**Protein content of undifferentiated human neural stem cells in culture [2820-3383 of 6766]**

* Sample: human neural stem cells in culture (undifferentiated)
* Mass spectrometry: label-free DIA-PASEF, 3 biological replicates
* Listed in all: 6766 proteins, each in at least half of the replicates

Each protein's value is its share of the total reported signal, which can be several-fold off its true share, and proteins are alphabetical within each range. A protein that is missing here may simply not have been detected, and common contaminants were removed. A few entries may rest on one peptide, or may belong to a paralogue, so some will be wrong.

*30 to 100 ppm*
AAMP (Angio-associated migratory cell protein); ACAD8 (Isobutyryl-CoA dehydrogenase, mitochondrial); ACADSB (Short/branched chain specific acyl-CoA dehydrogenase, mitochondrial); ACBD3 (Golgi resident protein GCP60); ACBD6 (Acyl-CoA-binding domain-containing protein 6); ACOT8 (Acyl-coenzyme A thioesterase 8); ADD2 (Beta-adducin); ADI1 (Acireductone dioxygenase); AGPAT4 (1-acyl-sn-glycerol-3-phosphate acyltransferase delta); AGRN (Agrin); AKAP1 (A-kinase anchor protein 1, mitochondrial); ALCAM (CD166 antigen); ALDH5A1 (Succinate-semialdehyde dehydrogenase, mitochondrial); ALG2 (Alpha-1,3/1,6-mannosyltransferase ALG2); ALG9 (Alpha-1,2-mannosyltransferase ALG9); ANKRD17 (Ankyrin repeat domain-containing protein 17); ANO10 (Anoctamin-10); ANXA11 (Annexin A11); ANXA3 (Annexin A3); APAF1 (Apoptotic protease-activating factor 1); APP (Amyloid-beta precursor protein).
ARFIP2 (Arfaptin-2); ARID2 (AT-rich interactive domain-containing protein 2); ARL10 (ADP-ribosylation factor-like protein 10); ARMC10 (Armadillo repeat-containing protein 10); ARMC6 (Armadillo repeat-containing protein 6); ARMC9 (LisH domain-containing protein ARMC9); ARMT1 (Damage-control phosphatase ARMT1); ASCC2 (Activating signal cointegrator 1 complex subunit 2); ASCC3 (Activating signal cointegrator 1 complex subunit 3); ASDURF (ASNSD1 upstream open reading frame protein); ASF1A (Histone chaperone ASF1A); ASRGL1 (Isoaspartyl peptidase/L-asparaginase); ATG3 (Ubiquitin-like-conjugating enzyme ATG3); ATP2B1 (Plasma membrane calcium-transporting ATPase 1); ATP2B4 (Plasma membrane calcium-transporting ATPase 4); ATP6V1C1 (V-type proton ATPase subunit C 1); ATP6V1D (V-type proton ATPase subunit D); ATRX (Transcriptional regulator ATRX); AUP1 (Lipid droplet-regulating VLDL assembly factor AUP1); B3GAT3 (Galactosylgalactosylxylosylprotein 3-beta-glucuronosyltransferase 3); BAG5 (BAG family molecular chaperone regulator 5).
BAK1 (Bcl-2 homologous antagonist/killer); BCAR1 (Breast cancer anti-estrogen resistance protein 1); BCCIP (BRCA2 and CDKN1A-interacting protein); BCKDHB (2-oxoisovalerate dehydrogenase subunit beta, mitochondrial); BCL2L1 (Bcl-2-like protein 1); BCS1L (Mitochondrial chaperone BCS1); BET1L (BET1-like protein); BMS1 (Ribosome biogenesis protein BMS1 homolog); BPGM (Bisphosphoglycerate mutase); BRD2 (Bromodomain-containing protein 2); BRSK2 (Serine/threonine-protein kinase BRSK2); C5orf22 (UPF0489 protein C5orf22); CA14 (Carbonic anhydrase 14); CAMLG (Guided entry of tail-anchored proteins factor CAMLG); CARS2 (Probable cysteine--tRNA ligase, mitochondrial); CBL (E3 ubiquitin-protein ligase CBL); CCDC9 (Coiled-coil domain-containing protein 9); CCDC93 (Coiled-coil domain-containing protein 93); CCS (Copper chaperone for superoxide dismutase); CD151 (CD151 antigen); CD59 (CD59 glycoprotein).
CDC26 (Anaphase-promoting complex subunit CDC26); CDC27 (Cell division cycle protein 27 homolog); CDC42BPB (Serine/threonine-protein kinase MRCK beta); CDC42EP1 (Cdc42 effector protein 1); CDKN2AIP (CDKN2A-interacting protein); CDKN2AIPNL (CDKN2AIP N-terminal-like protein); CEBPZ (CCAAT/enhancer-binding protein zeta); CENPF (Centromere protein F); CEP41 (Centrosomal protein of 41 kDa); CERS6 (Ceramide synthase 6); CHD8 (Chromodomain-helicase-DNA-binding protein 8); CHMP7 (Charged multivesicular body protein 7); CIP2A (Protein CIP2A); CLP1 (Polyribonucleotide 5'-hydroxyl-kinase Clp1); CLPTM1 (Putative lipid scramblase CLPTM1); CMBL (Carboxymethylenebutenolidase homolog); CMC2 (COX assembly mitochondrial protein 2 homolog); CMSS1 (Protein CMSS1); CNOT2 (CCR4-NOT transcription complex subunit 2); CNOT9 (CCR4-NOT transcription complex subunit 9); CNRIP1 (CB1 cannabinoid receptor-interacting protein 1).
COA7 (Cytochrome c oxidase assembly factor 7); COL2A1 (Collagen alpha-1(II) chain); COL4A1 (Collagen alpha-1(IV) chain); COL4A2 (Collagen alpha-2(IV) chain); COL5A2 (Collagen alpha-2(V) chain); COPS5 (COP9 signalosome complex subunit 5); CORO1A (Coronin-1A); CORO7 (Coronin-7); CPSF4 (Cleavage and polyadenylation specificity factor subunit 4); CPT2 (Carnitine O-palmitoyltransferase 2, mitochondrial); CREBBP (CREB-binding protein); CRELD1 (Protein disulfide isomerase CRELD1); CSNK1D (Casein kinase I isoform delta); CTTNBP2NL (CTTNBP2 N-terminal-like protein); CUL7 (Cullin-7); CWC15 (Spliceosome-associated protein CWC15 homolog); CWF19L1 (CWF19-like protein 1); DAG1 (Dystroglycan 1); DBT (Lipoamide acyltransferase component of branched-chain alpha-keto acid dehydrogenase complex, mitochondrial); DCP1A (mRNA-decapping enzyme 1A); DCUN1D1 (DCN1-like protein 1).
DCUN1D5 (DCN1-like protein 5); DDR1 (Epithelial discoidin domain-containing receptor 1); DDX19A (ATP-dependent RNA helicase DDX19A); DDX20 (Probable ATP-dependent RNA helicase DDX20); DDX27 (Probable ATP-dependent RNA helicase DDX27); DDX41 (Probable ATP-dependent RNA helicase DDX41); DDX49 (Probable ATP-dependent RNA helicase DDX49); DENND10 (DENN domain-containing protein 10); DENND4C (DENN domain-containing protein 4C); DHRS4 (Dehydrogenase/reductase SDR family member 4); DICER1 (Endoribonuclease Dicer); DMAP1 (DNA methyltransferase 1-associated protein 1); DNAJC1 (DnaJ homolog subfamily C member 1); DNAJC13 (DnaJ homolog subfamily C member 13); DNMBP (Dynamin-binding protein); DPCD (Protein DPCD); DPH5 (Diphthine methyl ester synthase); DRG2 (Developmentally-regulated GTP-binding protein 2); DVL2 (Segment polarity protein dishevelled homolog DVL-2); EARS2 (Nondiscriminating glutamyl-tRNA synthetase EARS2, mitochondrial); EBNA1BP2 (Probable rRNA-processing protein EBP2).
EDC3 (Enhancer of mRNA-decapping protein 3); EED (Polycomb protein EED); EFHD2 (EF-hand domain-containing protein D2); EFL1 (Elongation factor-like GTPase 1); EIF2B4 (Translation initiation factor eIF2B subunit delta); EIF4EBP1 (Eukaryotic translation initiation factor 4E-binding protein 1); EIF4ENIF1 (Eukaryotic translation initiation factor 4E transporter); EIF4G3 (Eukaryotic translation initiation factor 4 gamma 3); ELMO2 (Engulfment and cell motility protein 2); ELOVL1 (Very long chain fatty acid elongase 1); ELP3 (Elongator complex protein 3); EMC10 (ER membrane protein complex subunit 10); EMC3 (ER membrane protein complex subunit 3); EML1 (Echinoderm microtubule-associated protein-like 1); ENDOG (Endonuclease G, mitochondrial); EPB41L1 (Band 4.1-like protein 1); EPDR1 (Mammalian ependymin-related protein 1); EPHX1 (Epoxide hydrolase 1); EPN1 (Epsin-1); ERC1 (ELKS/Rab6-interacting/CAST family member 1); ESYT2 (Extended synaptotagmin-2).
EXOC1 (Exocyst complex component 1); EXOSC5 (Exosome complex component RRP46); EXTL2 (Exostosin-like 2); FAF1 (FAS-associated factor 1); FAH (Fumarylacetoacetase); FASTKD5 (FAST kinase domain-containing protein 5, mitochondrial); FBLN1 (Fibulin-1); FHL2 (Four and a half LIM domains protein 2); FIBP (Acidic fibroblast growth factor intracellular-binding protein); FMNL2 (Formin-like protein 2); FNTA (Protein farnesyltransferase/geranylgeranyltransferase type-1 subunit alpha); FOXRED1 (FAD-dependent oxidoreductase domain-containing protein 1); FSD1 (Fibronectin type III and SPRY domain-containing protein 1); FUCA2 (Plasma alpha-L-fucosidase); FXN (Frataxin, mitochondrial); FYTTD1 (UAP56-interacting factor); GADD45GIP1 (Large ribosomal subunit protein mL64); GAK (Cyclin-G-associated kinase); GALNT17 (Polypeptide N-acetylgalactosaminyltransferase 17); GAPVD1 (GTPase-activating protein and VPS9 domain-containing protein 1); GATD1 (Glutamine amidotransferase-like class 1 domain-containing protein 1).
GBE1 (1,4-alpha-glucan-branching enzyme); GDE1 (Glycerophosphodiester phosphodiesterase 1); GFER (FAD-linked sulfhydryl oxidase ALR); GFUS (GDP-L-fucose synthase); GINS2 (DNA replication complex GINS protein PSF2); GINS4 (DNA replication complex GINS protein SLD5); GIPC1 (PDZ domain-containing protein GIPC1); GIT1 (ARF GTPase-activating protein GIT1); GJA1 (Gap junction alpha-1 protein); GMEB2 (Glucocorticoid modulatory element-binding protein 2); GMPPA (Mannose-1-phosphate guanylyltransferase regulatory subunit alpha); GNA11 (Guanine nucleotide-binding protein subunit alpha-11); GNG10/DNAJC25 (Guanine nucleotide-binding protein G(I)/G(S)/G(O) subunit gamma-10); GOLGA4 (Golgin subfamily A member 4); GOLGA7 (Golgin subfamily A member 7); GOLM1 (Golgi membrane protein 1); GOPC (Golgi-associated PDZ and coiled-coil motif-containing protein); GPKOW (G-patch domain and KOW motifs-containing protein); GPM6A (Neuronal membrane glycoprotein M6-a); GPR89A/GPR89B (Golgi pH regulator A); GPT2 (Alanine aminotransferase 2).
GSPT2 (Eukaryotic peptide chain release factor GTP-binding subunit ERF3B); H6PD (GDH/6PGL endoplasmic bifunctional protein); HAGH (Hydroxyacylglutathione hydrolase, mitochondrial); HEATR3 (HEAT repeat-containing protein 3); HIBADH (3-hydroxyisobutyrate dehydrogenase, mitochondrial); HIKESHI (Protein Hikeshi); HLA-B (HLA class I histocompatibility antigen, B alpha chain); HLCS (Biotin--protein ligase); HMBS (Porphobilinogen deaminase); HMG20A (High mobility group protein 20A); HOMER3 (Homer protein homolog 3); HOXB6 (Homeobox protein Hox-B6); HPF1 (Histone PARylation factor 1); HSF1 (Heat shock factor protein 1); HSP90AA4P (Putative heat shock protein HSP 90-alpha A4); HSPA14 (Heat shock 70 kDa protein 14); HTRA2 (Serine protease HTRA2, mitochondrial); HYPK (Huntingtin-interacting protein K); IDH3G (Isocitrate dehydrogenase [NAD] subunit gamma, mitochondrial); INTS1 (Integrator complex subunit 1); INTS10 (Integrator complex subunit 10).
INTS11 (Integrator complex subunit 11); INTS12 (Integrator complex subunit 12); INTS13 (Integrator complex subunit 13); INTS9 (Integrator complex subunit 9); IPO8 (Importin-8); ISY1 (Pre-mRNA-splicing factor ISY1 homolog); ITGA6 (Integrin alpha-6); IVNS1ABP (Influenza virus NS1A-binding protein); JAGN1 (Protein jagunal homolog 1); KAT7 (Histone acetyltransferase KAT7); KDM2A (Lysine-specific demethylase 2A); KIDINS220 (Kinase D-interacting substrate of 220 kDa); KIF1B (Kinesin-like protein KIF1B); KNOP1 (Lysine-rich nucleolar protein 1); KRT18 (Keratin, type I cytoskeletal 18); LANCL1 (Glutathione S-transferase LANCL1); LARP4B (La-related protein 4B); LCLAT1 (Lysocardiolipin acyltransferase 1); LDAH (Lipid droplet-associated hydrolase); LEMD3 (Inner nuclear membrane protein Man1); LEO1 (RNA polymerase-associated protein LEO1).
LIN7A (Protein lin-7 homolog A); LMF2 (Lipase maturation factor 2); LPP (Lipoma-preferred partner); LRCH3 (DISP complex protein LRCH3); LRRK1 (Leucine-rich repeat serine/threonine-protein kinase 1); LRSAM1 (E3 ubiquitin-protein ligase LRSAM1); LUZP1 (Leucine zipper protein 1); LYPD1 (Ly6/PLAUR domain-containing protein 1); LYPLA2 (Acyl-protein thioesterase 2); LYRM7 (Complex III assembly factor LYRM7); LYZ (Lysozyme C); MACROD1 (ADP-ribose glycohydrolase MACROD1); MAGED1 (Melanoma-associated antigen D1); MAK16 (Protein MAK16 homolog); MALT1 (Mucosa-associated lymphoid tissue lymphoma translocation protein 1); MAP2K4 (Dual specificity mitogen-activated protein kinase kinase 4); MAPKAPK2 (MAP kinase-activated protein kinase 2); MARCHF5 (E3 ubiquitin-protein ligase MARCHF5); MBOAT7 (Membrane-bound acylglycerophosphatidylinositol O-acyltransferase MBOAT7); MCFD2 (Multiple coagulation factor deficiency protein 2); MDN1 (Midasin).
MEA1 (Male-enhanced antigen 1); MEAF6 (Chromatin modification-related protein MEAF6); MEAK7 (MTOR-associated protein MEAK7); MED15 (Mediator of RNA polymerase II transcription subunit 15); MED16 (Mediator of RNA polymerase II transcription subunit 16); MED18 (Mediator of RNA polymerase II transcription subunit 18); MED25 (Mediator of RNA polymerase II transcription subunit 25); METTL14 (N(6)-adenosine-methyltransferase non-catalytic subunit METTL14); METTL16 (RNA N(6)-adenosine-methyltransferase METTL16); METTL3 (N(6)-adenosine-methyltransferase catalytic subunit METTL3); MEX3A (RNA-binding protein MEX3A); MFAP1 (Microfibrillar-associated protein 1); MFSD10 (Major facilitator superfamily domain-containing protein 10); MID1 (E3 ubiquitin-protein ligase Midline-1); MIS12 (Protein MIS12 homolog); MLLT1 (Protein ENL); MLST8 (Target of rapamycin complex subunit LST8); MPDZ (Multiple PDZ domain protein); MPZL1 (Myelin protein zero-like protein 1); MRPL10 (Large ribosomal subunit protein uL10m); MRPL13 (Large ribosomal subunit protein uL13m).
MRPL2 (Large ribosomal subunit protein uL2m); MRPL20 (Large ribosomal subunit protein bL20m); MRPL22 (Large ribosomal subunit protein uL22m); MRPL3 (Large ribosomal subunit protein uL3m); MRPL4 (Large ribosomal subunit protein uL4m); MRPL40 (Large ribosomal subunit protein mL40); MRPL48 (Large ribosomal subunit protein mL48); MRPL49 (Large ribosomal subunit protein mL49); MRPS11 (Small ribosomal subunit protein uS11m); MRPS33 (Small ribosomal subunit protein mS33); MRPS34 (Small ribosomal subunit protein mS34); MRPS5 (Small ribosomal subunit protein uS5m); MRPS9 (Small ribosomal subunit protein uS9m); MSRB2 (Methionine-R-sulfoxide reductase B2, mitochondrial); MTARC1 (Mitochondrial amidoxime-reducing component 1); MTCL1 (Microtubule cross-linking factor 1); MTCL3 (Microtubule cross-linking factor 3); MTOR (Serine/threonine-protein kinase mTOR); MTPAP (Poly(A) RNA polymerase, mitochondrial); MTR (Methionine synthase); MVK (Mevalonate kinase).
MXRA7 (Matrix-remodeling-associated protein 7); MYL6B (Myosin light chain 6B); MYO1E (Unconventional myosin-Ie); MYO6 (Unconventional myosin-VI); NAA20 (N-alpha-acetyltransferase 20); NAA25 (N-alpha-acetyltransferase 25, NatB auxiliary subunit); NAA35 (N-alpha-acetyltransferase 35, NatC auxiliary subunit); NACC1 (Nucleus accumbens-associated protein 1); NADK2 (NAD kinase 2, mitochondrial); NCK1 (SH2/SH3 adapter protein NCK1); NCOA6 (Nuclear receptor coactivator 6); NCS1 (Neuronal calcium sensor 1); NDUFA12 (NADH dehydrogenase [ubiquinone] 1 alpha subcomplex subunit 12); NDUFV3 (NADH dehydrogenase [ubiquinone] flavoprotein 3, mitochondrial); NELFA (Negative elongation factor A); NEMF (Ribosome quality control complex subunit NEMF); NEMP1 (Nuclear envelope integral membrane protein 1); NEU1 (Sialidase-1); NFS1 (Cysteine desulfurase); NGLY1 (Peptide-N(4)-(N-acetyl-beta-glucosaminyl)asparagine amidase); NHSL2 (NHS-like protein 2).
NIBAN2 (Protein Niban 2); NIP7 (60S ribosome subunit biogenesis protein NIP7 homolog); NIPBL (Nipped-B-like protein); NME4 (Nucleoside diphosphate kinase, mitochondrial); NOL4L (Nucleolar protein 4-like); NOL6 (Nucleolar protein 6); NOP9 (Nucleolar protein 9); NPC1 (NPC intracellular cholesterol transporter 1); NPTN (Neuroplastin); NPTX2 (Neuronal pentraxin-2); NSA2 (Ribosome biogenesis protein NSA2 homolog); NSD2 (Histone-lysine N-methyltransferase NSD2); NSMCE3 (Non-structural maintenance of chromosomes element 3 homolog); NT5C3A (Cytosolic 5'-nucleotidase 3A); NT5DC1 (5'-nucleotidase domain-containing protein 1); NT5E (5'-nucleotidase); NUDT1 (Oxidized purine nucleoside triphosphate hydrolase); NUF2 (Kinetochore protein Nuf2); NUSAP1 (Nucleolar and spindle-associated protein 1); NVL (Nuclear valosin-containing protein-like); OARD1 (ADP-ribose glycohydrolase OARD1).
ODR4 (Protein odr-4 homolog); ORC6 (Origin recognition complex subunit 6); OTUD6B (Deubiquitinase OTUD6B); OXA1L (Mitochondrial inner membrane protein OXA1L); P2RX3 (P2X purinoceptor 3); P4HA2 (Prolyl 4-hydroxylase subunit alpha-2); PANK4 (4'-phosphopantetheine phosphatase); PARN (Poly(A)-specific ribonuclease PARN); PCBD2 (Pterin-4-alpha-carbinolamine dehydratase 2); PCF11 (Pre-mRNA cleavage complex 2 protein Pcf11); PCID2 (PCI domain-containing protein 2); PCYOX1L (Prenylcysteine oxidase 1-like); PCYT1A (Choline-phosphate cytidylyltransferase A); PCYT2 (Ethanolamine-phosphate cytidylyltransferase); PDCD4 (Programmed cell death protein 4); PEG10 (Retrotransposon-derived protein PEG10); PEX19 (Peroxisomal biogenesis factor 19); PEX5 (Peroxisomal targeting signal 1 receptor); PGM1 (Phosphoglucomutase-1); PHPT1 (14 kDa phosphohistidine phosphatase); PICALM (Phosphatidylinositol-binding clathrin assembly protein).
PIGK (GPI-anchor transamidase); PIH1D1 (PIH1 domain-containing protein 1); PIP4K2C (Phosphatidylinositol 5-phosphate 4-kinase type-2 gamma); PIP5K1C (Phosphatidylinositol 4-phosphate 5-kinase type-1 gamma); PIR (Pirin); PITHD1 (PITH domain-containing protein 1); PITRM1 (Presequence protease, mitochondrial); PLCB3 (1-phosphatidylinositol 4,5-bisphosphate phosphodiesterase beta-3); PLPP3 (Phospholipid phosphatase 3); PNKP (Bifunctional polynucleotide phosphatase/kinase); POLA2 (DNA polymerase alpha subunit B); POLE3 (DNA polymerase epsilon subunit 3); POLR1G (DNA-directed RNA polymerase I subunit RPA34); POLR2H (DNA-directed RNA polymerases I, II, and III subunit RPABC3); POLR2J2 (DNA-directed RNA polymerase II subunit RPB11-b1); POP1 (Ribonucleases P/MRP protein subunit POP1); PPHLN1 (Periphilin-1); PPIL3 (Peptidyl-prolyl cis-trans isomerase-like 3); PPM1L (Protein phosphatase 1L); PPOX (Protoporphyrinogen oxidase); PPP1R18 (Phostensin).
PPP1R9B (Neurabin-2); PPP2R5C (Serine/threonine-protein phosphatase 2A 56 kDa regulatory subunit gamma isoform); PPP3R1 (Calcineurin subunit B type 1); PPP4R2 (Serine/threonine-protein phosphatase 4 regulatory subunit 2); PRKAA1 (5'-AMP-activated protein kinase catalytic subunit alpha-1); PRMT3 (Protein arginine N-methyltransferase 3); PRPF38B (Pre-mRNA-splicing factor 38B); PRPF39 (Pre-mRNA-processing factor 39); PRRC1 (Protein PRRC1); PRRC2A (Protein PRRC2A); PSEN1 (Presenilin-1); PSME3IP1 (PSME3-interacting protein); PSME4 (Proteasome activator complex subunit 4); PTPN23 (Tyrosine-protein phosphatase non-receptor type 23); PTPN9 (Tyrosine-protein phosphatase non-receptor type 9); PTPRZ1 (Receptor-type tyrosine-protein phosphatase zeta); PUM1 (Pumilio homolog 1); PUS1 (Pseudouridylate synthase 1 homolog); PXMP2 (Peroxisomal membrane protein 2); QTRT2 (Queuine tRNA-ribosyltransferase accessory subunit 2); RAB3A (Ras-related protein Rab-3A).
RAD50 (DNA repair protein RAD50); RANBP6 (Ran-binding protein 6); RASA1 (Ras GTPase-activating protein 1); RASA3 (Ras GTPase-activating protein 3); RASSF2 (Ras association domain-containing protein 2); RB1 (Retinoblastoma-associated protein); RBM15B (Putative RNA-binding protein 15B); RBM6 (RNA-binding protein 6); RCOR1 (REST corepressor 1); RCOR3 (REST corepressor 3); REEP3 (Receptor expression-enhancing protein 3); RETSAT (All-trans-retinol 13,14-reductase); RIMOC1 (RAB7A-interacting MON1-CCZ1 complex subunit 1); RNASEH2A (Ribonuclease H2 subunit A); RNF114 (E3 ubiquitin-protein ligase RNF114); RNF126 (E3 ubiquitin-protein ligase RNF126); RNF7 (RING-box protein 2); RP2 (Protein XRP2); RPP38 (Ribonuclease P protein subunit p38); RPRD2 (Regulation of nuclear pre-mRNA domain-containing protein 2); RPS19BP1 (Active regulator of SIRT1).
RPS6KB1 (Ribosomal protein S6 kinase beta-1); RSRC2 (Arginine/serine-rich coiled-coil protein 2); RTL8C (Retrotransposon Gag-like protein 8C); RWDD1 (RWD domain-containing protein 1); S100A9 (Protein S100-A9); SALL2 (Sal-like protein 2); SALL4 (Sal-like protein 4); SCML2 (Sex comb on midleg-like protein 2); SDAD1 (Protein SDA1 homolog); SDSL (Serine dehydratase-like); SEC23B (Protein transport protein Sec23B); SELENON (Selenoprotein N); SELENOT (Thioredoxin reductase-like selenoprotein T); SERPINB6 (Serpin B6); SESTD1 (SEC14 domain and spectrin repeat-containing protein 1); SETMAR (Histone-lysine N-methyltransferase SETMAR); SFRP1 (Secreted frizzled-related protein 1); SGTB (Small glutamine-rich tetratricopeptide repeat-containing protein beta); SH3GLB2 (Endophilin-B2); SHMT1 (Serine hydroxymethyltransferase, cytosolic); SHPK (Sedoheptulokinase).
SHTN1 (Shootin-1); SKP2 (S-phase kinase-associated protein 2); SLC12A7 (Solute carrier family 12 member 7); SLC30A1 (Proton-coupled zinc antiporter SLC30A1); SLC30A7 (Zinc transporter 7); SLC37A4 (Glucose-6-phosphate exchanger SLC37A4); SLC39A10 (Zinc transporter ZIP10); SLK (STE20-like serine/threonine-protein kinase); SMARCD2 (SWI/SNF-related matrix-associated actin-dependent regulator of chromatin subfamily D member 2); SMN1 (Survival motor neuron protein); SNCG (Gamma-synuclein); SNRNP27 (U4/U6.U5 small nuclear ribonucleoprotein 27 kDa protein); SNTB2 (Beta-2-syntrophin); SNX9 (Sorting nexin-9); SPAST (Spastin); SPIN1 (Spindlin-1); SPP1 (Osteopontin); SPRYD4 (SPRY domain-containing protein 4); SPTBN2 (Spectrin beta chain, non-erythrocytic 2); STAT3 (Signal transducer and activator of transcription 3); STRIP1 (Striatin-interacting protein 1).
STRN (Striatin); STRN3 (Striatin-3); STRN4 (Striatin-4); STX17 (Syntaxin-17); STX5 (Syntaxin-5); SUDS3 (Sin3 histone deacetylase corepressor complex component SDS3); SUGP1 (SURP and G-patch domain-containing protein 1); SUOX (Sulfite oxidase, mitochondrial); SV2A (Synaptic vesicle glycoprotein 2A); SVIL (Supervillin); SYAP1 (Synapse-associated protein 1); SYF2 (Pre-mRNA-splicing factor SYF2); TACC2 (Transforming acidic coiled-coil-containing protein 2); TACC3 (Transforming acidic coiled-coil-containing protein 3); TAOK1 (Serine/threonine-protein kinase TAO1); TBRG4 (FAST kinase domain-containing protein 4); TCAF1 (TRPM8 channel-associated factor 1); TCEAL4 (Transcription elongation factor A protein-like 4); TCF12 (Transcription factor 12); TDRD12 (Putative ATP-dependent RNA helicase TDRD12); TFB1M (Dimethyladenosine transferase 1, mitochondrial).
TLE5 (TLE family member 5); TM7SF3 (Transmembrane 7 superfamily member 3); TMA16 (Translation machinery-associated protein 16); TMCO1 (Calcium load-activated calcium channel); TMED1 (Transmembrane emp24 domain-containing protein 1); TMEM106B (Transmembrane protein 106B); TMEM160 (Transmembrane protein 160); TMEM192 (Transmembrane protein 192); TMEM214 (Transmembrane protein 214); TMEM35A (Novel acetylcholine receptor chaperone); TOE1 (Target of EGR1 protein 1); TOM1L2 (TOM1-like protein 2); TOMM7 (Mitochondrial import receptor subunit TOM7 homolog); TOR1A (Torsin-1A); TOR1AIP2 (Torsin-1A-interacting protein 2); TPD52 (Tumor protein D52); TPRKB (EKC/KEOPS complex subunit TPRKB); TRAF2 (TNF receptor-associated factor 2); TRAM1 (Translocating chain-associated membrane protein 1); TRIAP1 (TP53-regulated inhibitor of apoptosis 1); TRIM24 (Transcription intermediary factor 1-alpha).
TRIM33 (E3 ubiquitin-protein ligase TRIM33); TRIO (Triple functional domain protein); TRMT5 (tRNA (guanine(37)-N(1))-methyltransferase); TSEN34 (tRNA-splicing endonuclease subunit Sen34); TTC13 (Tetratricopeptide repeat protein 13); TTYH1 (Protein tweety homolog 1); TUBGCP4 (Gamma-tubulin complex component 4); TUT4 (Terminal uridylyltransferase 4); UBAP1 (Ubiquitin-associated protein 1); UBE4A (Ubiquitin conjugation factor E4 A); UBE4B (Ubiquitin conjugation factor E4 B); UBL4A (Ubiquitin-like protein 4A); UBQLN2 (Ubiquilin-2); UBR7 (Putative E3 ubiquitin-protein ligase UBR7); UCK2 (Uridine-cytidine kinase 2); UFSP2 (Ufm1-specific protease 2); UNG (Uracil-DNA glycosylase); UQCR10 (Cytochrome b-c1 complex subunit 9); UQCRQ (Cytochrome b-c1 complex subunit 8); USP3 (Ubiquitin carboxyl-terminal hydrolase 3); UTP20 (Small subunit processome component 20 homolog).
UTP3 (Something about silencing protein 10); UTP4 (U3 small nucleolar RNA-associated protein 4 homolog); UTP6 (U3 small nucleolar RNA-associated protein 6 homolog); VAV2 (Guanine nucleotide exchange factor VAV2); VIPAS39 (Spermatogenesis-defective protein 39 homolog); VIRMA (Protein virilizer homolog); VMP1 (Vacuole membrane protein 1); VPS11 (Vacuolar protein sorting-associated protein 11 homolog); VPS13D (Intermembrane lipid transfer protein VPS13D); VPS16 (Vacuolar protein sorting-associated protein 16 homolog); VPS26B (Vacuolar protein sorting-associated protein 26B); VPS33A (Vacuolar protein sorting-associated protein 33A); VPS33B (Vacuolar protein sorting-associated protein 33B); VPS36 (Vacuolar protein-sorting-associated protein 36); VPS45 (Vacuolar protein sorting-associated protein 45); VPS51 (Vacuolar protein sorting-associated protein 51 homolog); WASHC5 (WASH complex subunit 5); WDFY1 (WD repeat and FYVE domain-containing protein 1); WDR26 (WD repeat-containing protein 26); WDR4 (tRNA (guanine-N(7)-)-methyltransferase non-catalytic subunit WDR4); WDR44 (WD repeat-containing protein 44).
WFS1 (Wolframin); WIPI2 (WD repeat domain phosphoinositide-interacting protein 2); XPO4 (Exportin-4); YBX3 (Y-box-binding protein 3); YEATS2 (YEATS domain-containing protein 2); YEATS4 (YEATS domain-containing protein 4); YIPF3 (Protein YIPF3); ZBTB10 (Zinc finger and BTB domain-containing protein 10); ZC3HAV1 (Zinc finger CCCH-type antiviral protein 1); ZCCHC17 (Zinc finger CCHC domain-containing protein 17); ZCCHC3 (Zinc finger CCHC domain-containing protein 3); ZCCHC8 (Zinc finger CCHC domain-containing protein 8); ZFTRAF1 (Zinc finger TRAF-type-containing protein 1); ZMIZ1 (Zinc finger MIZ domain-containing protein 1); ZNF462 (Zinc finger protein 462); ZNF521 (Zinc finger protein 521); ZNRD2 (Protein ZNRD2); ZW10 (Centromere/kinetochore protein zw10 homolog).